# Uroporphyrinogen-III C-methyltransferase (MET1), Saccharomyces cerevisiae

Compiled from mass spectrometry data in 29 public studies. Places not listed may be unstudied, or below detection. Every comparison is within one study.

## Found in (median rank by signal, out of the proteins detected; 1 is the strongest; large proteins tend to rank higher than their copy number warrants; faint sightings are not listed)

- cultured cells  no. 1400 of 3200 (23 studies, middle half 1000 to 1600)

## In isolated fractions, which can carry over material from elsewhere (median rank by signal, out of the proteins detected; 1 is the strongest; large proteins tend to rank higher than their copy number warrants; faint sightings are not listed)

- cultured cells, chromatin  no. 1300 of 4600 (1 study)

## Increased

- two-compartment scale-down system with glucose gradients vs single well-mixed chemostat [glucose-limited chemostat cultures of Saccharomyces cerevisiae CEN.PK113-7D]: 1.6x (n=18)
- spe1 deletion vs wild type, both under 6 h nitrogen starvation [Saccharomyces cerevisiae BY4741 yeast cells]: 2.2x (n=4)
- desiccated and rehydrated soluble fraction vs total lysate [clarified lysate of Saccharomyces cerevisiae BY4742 cells from log-phase culture]: 1.6x (n=3)

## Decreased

- oleate vs glucose as carbon source [whole cells of Saccharomyces cerevisiae strain BY4741]: 86x (n=4)

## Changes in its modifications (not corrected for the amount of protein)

- S282 phosphorylation (P36150): rapamycin for 1 h vs untreated, in npr1 deletion cells [Saccharomyces cerevisiae cells grown in synthetic dextrose complete medium]: 1.7x lower (n=3)
- S282 phosphorylation (P36150): nitrogen starvation vs exponential growth, wild type [Saccharomyces cerevisiae wild-type cells grown in synthetic dextrose complete medium]: 1.6x higher (n=6)
- S282 phosphorylation (P36150): starvation vs exponential growth [Saccharomyces cerevisiae BY4741 cells]: 7.2x lower (n=2)